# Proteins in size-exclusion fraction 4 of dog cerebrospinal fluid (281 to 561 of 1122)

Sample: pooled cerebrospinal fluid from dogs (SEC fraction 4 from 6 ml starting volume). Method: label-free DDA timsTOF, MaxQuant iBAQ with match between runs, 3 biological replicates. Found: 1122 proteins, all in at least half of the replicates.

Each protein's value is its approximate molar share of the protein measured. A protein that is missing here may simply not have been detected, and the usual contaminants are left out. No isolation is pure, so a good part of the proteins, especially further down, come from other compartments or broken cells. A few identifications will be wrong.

Rank	Gene	Description	Share (ppm)
281	APP	Amyloid-beta A4 protein	150
282	GNB1	Guanine nucleotide-binding protein G(I)/G(S)/G(T) subunit beta-1	150
283	COL28A1	Collagen type XXVIII alpha 1 chain	150
284	ITIH3	Uncharacterized protein	150
285	GSTM3	Glutathione S-transferase	150
286	SHBG	Sex hormone binding globulin	140
287	COL15A1	Collagen type XV alpha 1 chain	140
288	APOB	Apolipoprotein B	140
289	FTH1	Ferritin heavy chain	140
290	CPB2	Carboxypeptidase B2	140
291	SVEP1	Sushi, von Willebrand factor type A, EGF and pentraxin domain containing 1	140
292	PCMT1	Protein-L-isoaspartate O-methyltransferase	140
293	TPI1	Triosephosphate isomerase	140
294	ANGPTL2	Angiopoietin like 2	140
295	H1-0	H1.0 linker histone	140
296	ANGPT4	Angiopoietin 4	140
297	A0A5F4D5I3	Ig-like domain-containing protein	130
298	ACAN	Aggrecan core protein	130
299	FCN2	Fibrinogen C-terminal domain-containing protein	130
300	RARRES2	Chemerin	130
301	LTBP1	Latent transforming growth factor beta binding protein 1	130
302	E2RTC1	Ig-like domain-containing protein	130
303	ARHGAP45	Adipsin	130
304	PEBP1	Phosphatidylethanolamine-binding protein 1	130
305	ISLR	Immunoglobulin superfamily containing leucine rich repeat	120
306	PRELP	Proline and arginine rich end leucine rich repeat protein	120
307	HAPLN1	Hyaluronan and proteoglycan link protein 1	120
308	HSP90AA1	Heat shock protein 90 alpha family class A member 1	120
309	MRC1	Mannose receptor C-type 1	120
310	RAB6A	RAB6A, member RAS oncogene family	120
311	GPC4	Glypican 4	120
312	APLP2	Amyloid beta precursor like protein 2	120
313	SFRP1	Secreted frizzled-related protein 1	120
314	COL2A1	Type IIA procollagen	120
315	PRDX1	Peroxiredoxin-1	120
316	A0A5F4DC46	Endostatin domain-containing protein	120
317	ANGPTL1	Angiopoietin like 1	120
318	CSPG4	Chondroitin sulfate proteoglycan 4	120
319	LOC100685620	Alpha-1-acid glycoprotein	120
320	NOTCH2	Uncharacterized protein	120
321	C5NM83	Chromogranin A	110
322	GAS6	Growth arrest specific 6	110
323	ATP2B3	Calcium-transporting ATPase	110
324	CNTN2	Contactin 2	110
325	MMP-2	72 kDa gelatinase	110
326	CPE	Carboxypeptidase E	110
327	LAMA1	Laminin subunit alpha 1	110
328	CLSTN3	Calsyntenin 3	110
329	GFAP	Glial fibrillary acidic protein	110
330	HSP90B1	Endoplasmin	110
331	FAT2	FAT atypical cadherin 2	110
332	LOC476315	2-phospho-D-glycerate hydro-lyase	110
333	H2AC7	Histone H2A	110
334	Q7M321	Plasmin	110
335	FSTL1	Follistatin like 1	110
336	A0A5F4DGD5	Ig-like domain-containing protein	110
337	POMGNT1	Protein O-linked-mannose beta-1,2-N-acetylglucosaminyltransferase 1	110
338	L7N0E7	Uncharacterized protein	110
339	WFIKKN2	Uncharacterized protein	110
340	NTM	Neurotrimin	110
341	EZR	Ezrin	110
342	ENO2	2-phospho-D-glycerate hydro-lyase	100
343	CFL1	Cofilin, non-muscle isoform	100
344	PSMA6	Proteasome subunit alpha type	100
345	SOD1	Superoxide dismutase [Cu-Zn]	100
346	LOC484897	Uncharacterized protein	100
347	PLOD1	Procollagen-lysine 5-dioxygenase	100
348	TMEM132A	Transmembrane protein 132A	100
349	C1QTNF5	C1q and TNF related 5	100
350	TCN2	Transcobalamin 2	100
351	JAML	Junction adhesion molecule like	99
352	FIBIN	Fin bud initiation factor homolog	99
353	PLXNB2	Plexin B2	98
354	MATN4	Matrilin 4	98
355	MYL6	Uncharacterized protein	98
356	IL34	Interleukin 34	97
357	NPC2	NPC intracellular cholesterol transporter 2	96
358	FTL	Ferritin light chain	96
359	ITIH5	Inter-alpha-trypsin inhibitor heavy chain 5	96
360	RAB1A	Ras-related protein Rab-1A	95
361	MPZL1	Myelin protein zero like 1	95
362	XXYLT1	Xyloside xylosyltransferase 1	93
363	A0A5F4CA42	Ig-like domain-containing protein	93
364	ABI3BP	ABI family member 3 binding protein	92
365	SCRG1	Stimulator of chondrogenesis 1	92
366	RBP1	Retinol binding protein 1	92
367	J9NZT2	Ig-like domain-containing protein	91
368	C3H4orf48	Uncharacterized protein	91
369	SRI	Sorcin	90
370	MASP1	Mannan binding lectin serine peptidase 1	90
371	PLD3	Phospholipase D family member 3	89
372	RAP1B	Uncharacterized protein	89
373	POSTN	Periostin	88
374	EMB	Embigin	88
375	MRC2	Mannose receptor C type 2	87
376	ARHGDIA	Rho GDP dissociation inhibitor alpha	87
377	SPOCK2	SPARC (osteonectin), cwcv and kazal like domains proteoglycan 2	86
378	PI4K2A	Phosphoglycerate mutase	85
379	THBS1	Thrombospondin 1	85
380	CTSD	Cathepsin D	84
381	CTSC	Dipeptidyl peptidase 1	83
382	A0A5F4CLB9	Ig-like domain-containing protein	81
383	LTBP4	Latent transforming growth factor beta binding protein 4	81
384	CGREF1	Uncharacterized protein	80
385	MAN1C1	alpha-1,2-Mannosidase	80
386	F1PKL6	Ig-like domain-containing protein	79
387	ANXA6	Annexin	78
388	CTSL	Procathepsin L	78
389	CD109	CD109 molecule	78
390	LOC479912	Glutathione transferase	78
391	MGAM	Maltase-glucoamylase	78
392	LOC102155289	Elongation factor 1-alpha	78
393	YWHAE	14_3_3 domain-containing protein	76
394	HAPLN2	Hyaluronan and proteoglycan link protein 2	75
395	SMCHD1	Structural maintenance of chromosomes flexible hinge domain containing 1	74
396	TMED9	GOLD domain-containing protein	74
397	MFAP2	Microfibril associated protein 2	73
398	MATN2	Matrilin 2	72
399	SLC3A2	Solute carrier family 3 member 2	72
400	CRP	Pentaxin	71
401	IGFBP6	Insulin like growth factor binding protein 6	71
402	ARL3	ADP ribosylation factor like GTPase 3	71
403	CD9	Tetraspanin	70
404	COMP	Cartilage oligomeric matrix protein	70
405	BPNT2	3(2), 5-bisphosphate nucleotidase 2	70
406	ACTC1	Actin alpha cardiac muscle 1	70
407	HSP90AB1	HATPase_c domain-containing protein	70
408	F11	Prekallikrein	68
409	SLC38A3	Solute carrier family 38 member 3	67
410	FMOD	Fibromodulin	66
411	FGL2	Fibrinogen like 2	66
412	PDCD6	Programmed cell death 6	66
413	HMCN1	Hemicentin 1	65
414	CPN2	Carboxypeptidase N subunit 2	65
415	ECM1	Uncharacterized protein	64
416	CA2	Carbonic anhydrase	64
417	ADIM	Adiponectin M	64
418	HAPLN3	Hyaluronan and proteoglycan link protein 3	63
419	DBI	Acyl-CoA-binding protein	63
420	PSMA7	Proteasome 20S subunit alpha 7	62
421	ALDOA	Fructose-bisphosphate aldolase	62
422	CACNA2D1	Calcium voltage-gated channel auxiliary subunit alpha2delta 1	62
423	NRXN3	Uncharacterized protein	61
424	CRTAC1	Cartilage acidic protein 1	61
425	TIMP-3	Metalloproteinase inhibitor 3	61
426	THBS2	Thrombospondin 2	61
427	B3GAT3	Galactosylgalactosylxylosylprotein 3-beta-glucuronosyltransferase	60
428	VSIG4	V-set and immunoglobulin domain containing 4	60
429	SDK1	Sidekick cell adhesion molecule 1	60
430	TGM2	Transglutaminase 2	59
431	YWHAB	Tyrosine 3-monooxygenase/tryptophan 5-monooxygenase activation protein beta	59
432	SNAP23	Synaptosomal-associated protein	59
433	GANAB	Glucosidase II alpha subunit	59
434	XYLT1	Xylosyltransferase 1	59
435	GNG12	Guanine nucleotide-binding protein subunit gamma	58
436	PGK1	Phosphoglycerate kinase	58
437	AFP	Alpha fetoprotein	58
438	ARF4	ADP ribosylation factor 4	58
439	NUCB1	Nucleobindin-1	58
440	ST8SIA5	ST8 alpha-N-acetyl-neuraminide alpha-2,8-sialyltransferase 5	57
441	ALPK1	Alpha kinase 1	57
442	PSMB5	Proteasome subunit beta	57
443	HSPA13	Heat shock 70 kDa protein 13	57
444	FKBP1A	Peptidylprolyl isomerase	57
445	RHOG	Ras homolog family member G	56
446	TAGLN	Transgelin	56
447	PLOD3	Procollagen-lysine 5-dioxygenase	56
448	SNED1	Sushi, nidogen and EGF like domains 1	55
449	CPQ	Carboxypeptidase Q	55
450	DDAH2	Dimethylargininase	54
451	SEZ6	Seizure related 6 homolog	53
452	TFRC	Transferrin receptor protein 1	53
453	MELTF	Melanotransferrin	53
454	PSMB2	Proteasome subunit beta	53
455	EPHB6	EPH receptor B6	52
456	RAB11A	Ras-related protein Rab-11A	52
457	GOT1	Aspartate aminotransferase	52
458	CLSTN2	Calsyntenin 2	52
459	BTBD17	BTB domain containing 17	51
460	PFN1	Profilin	51
461	FSTL5	Follistatin like 5	50
462	J9P0D4	Ig-like domain-containing protein	50
463	ALCAM	CD166 antigen	50
464	JUP	Junction plakoglobin	49
465	PSMB1	Proteasome subunit beta	49
466	NFASC	Neurofascin	49
467	RCN1	Reticulocalbin 1	48
468	CA11	Carbonic anhydrase 11	48
469	CLTA	Clathrin light chain A	47
470	GPC1	Glypican-1	47
471	DLA88	DLA class I alpha chain	47
472	BTD	Biotinidase	47
473	S100A10	Calpactin I light chain	46
474	RAB7A	Ras-related protein Rab-7a	46
475	F9	Coagulation factor IX	46
476	ATP1A4	Sodium/potassium-transporting ATPase subunit alpha	46
477	BPI	Bactericidal permeability-increasing protein	46
478	ELL	Inositol-3-phosphate synthase 1	46
479	ANXA1	Annexin	45
480	DYNLRB1	Dynein light chain roadblock	45
481	SDC4	Syndecan 4	45
482	TNXB	Tenascin XB	45
483	PKDCC	Protein kinase domain containing, cytoplasmic	44
484	HSPA5	78 kDa glucose-regulated protein	43
485	LAMC3	Laminin subunit gamma 3	43
486	TUBB	Tubulin beta chain	43
487	TIMP2	Metalloproteinase inhibitor 2	43
488	ACTN4	Actinin alpha 4	43
489	SLC12A2	Solute carrier family 12 member 2	42
490	FCMR	Fc fragment of IgM receptor	42
491	CHGB	Chromogranin B	41
492	A0A5F4CNN7	Ig-like domain-containing protein	41
493	GDI1	Rab GDP dissociation inhibitor alpha	41
494	IGFBP7	Insulin like growth factor binding protein 7	41
495	F13A1	Coagulation factor XIII A chain	41
496	YWHAZ	14_3_3 domain-containing protein	41
497	CALY	Calcyon neuron specific vesicular protein	41
498	MGAT2	Alpha-1,6-mannosyl-glycoprotein 2-beta-N-acetylglucosaminyltransferase	40
499	LFNG	LFNG O-fucosylpeptide 3-beta-N-acetylglucosaminyltransferase	40
500	PSMB6	Proteasome subunit beta	40
501	SERPINE2	Serpin family E member 2	40
502	CD248	CD248 molecule	40
503	IGFBP2	Insulin-like growth factor-binding protein 2	39
504	BCHE	Carboxylic ester hydrolase	39
505	WFDC2	WAP four-disulfide core domain protein 2	39
506	CALM1	Calmodulin 1	39
507	CLIC6	Chloride intracellular channel protein	39
508	SORT1	Sortilin 1	39
509	NRXN2	Neurexin 2	39
510	PIGR	Polymeric immunoglobulin receptor	39
511	PLXDC1	Plexin domain containing 1	38
512	A0A5F4D3E6	Ig-like domain-containing protein	38
513	ANXA4	Annexin A4	38
514	FREM2	FRAS1 related extracellular matrix 2	38
515	SSPO	SCO-spondin	38
516	GAA	Glucosidase alpha, acid	37
517	CPAMD8	C3 and PZP like alpha-2-macroglobulin domain containing 8	37
518	GBA	Glucosylceramidase	37
519	PARK7	Maillard deglycase	37
520	MAN2A2	Alpha-mannosidase	37
521	VAT1	Vesicle amine transport 1	36
522	TSKU	Tsukushi, small leucine rich proteoglycan	36
523	BMP6	Bone morphogenetic protein 6	36
524	BPNT1	3(2), 5-bisphosphate nucleotidase 1	36
525	CNDP1	Carnosine dipeptidase 1	36
526	LRRC17	Leucine rich repeat containing 17	36
527	PSMB3	Proteasome subunit beta	35
528	TGFBR3	Transforming growth factor beta receptor 3	35
529	LOC480601	SCY domain-containing protein	35
530	SMPDL3A	Acid sphingomyelinase-like phosphodiesterase	34
531	CSNK1A1	Protein kinase domain-containing protein	34
532	NRXN1	Uncharacterized protein	34
533	ATP1B3	Sodium/potassium-transporting ATPase subunit beta	34
534	GPC6	Uncharacterized protein	34
535	LOC489707	Sulfotransferase	33
536	PDIA6	Protein disulfide-isomerase A6	33
537	CTSB	Cathepsin B	33
538	LOX	Lysyl oxidase homolog	33
539	ADPGK	ADP dependent glucokinase	33
540	SPON1	F-spondin	33
541	RAB5A	Ras-related protein Rab-5A	33
542	MGAT5	Alpha-1,6-mannosyl-glycoprotein 6-beta-N-acetylglucosaminyltransferase	33
543	RAB2A	Ras-related protein Rab-2A	33
544	SLC9A3R1	Na(+)/H(+) exchange regulatory cofactor NHE-RF	32
545	MEGF10	Multiple EGF like domains 10	32
546	CD55	CD55 molecule	32
547	IFI30	IFI30 lysosomal thiol reductase	32
548	BLMH	Bleomycin hydrolase	32
549	CD44	CD44 antigen	32
550	ITGB2	Integrin beta	32
551	NUTF2	NTF2 domain-containing protein	31
552	L7N0E8	Ig-like domain-containing protein	31
553	CDH13	Cadherin-13	31
554	SORCS1	Sortilin related VPS10 domain containing receptor 1	31
555	LGALS3	Galectin-3	31
556	ADAMTS1	ADAM metallopeptidase with thrombospondin type 1 motif 1	31
557	COL7A1	Collagen type VII alpha 1 chain	31
558	NPTN	Neuroplastin	31
559	DLA-DRB1	MHC class II antigen beta chain	31
560	ACHE	Carboxylic ester hydrolase	30
561	MOXD1	Monooxygenase DBH like 1	30